== Chlorocebus sabaeus N6AMT1, N-6 adenine-specific DNA methyltransferase 1 ==

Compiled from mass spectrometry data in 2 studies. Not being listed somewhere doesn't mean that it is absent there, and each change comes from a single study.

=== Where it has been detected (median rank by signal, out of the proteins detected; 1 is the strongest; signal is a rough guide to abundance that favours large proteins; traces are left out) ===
* Vero E6 cells (Chlorocebus sabaeus with Severe acute respiratory syndrome coronavirus 2) — no. 3600 of 6100 (1 study)
* Vero E6 cells — no. 3900 of 6100 (1 study)
* COS-7 cells — no. 5000 of 7900 (1 study)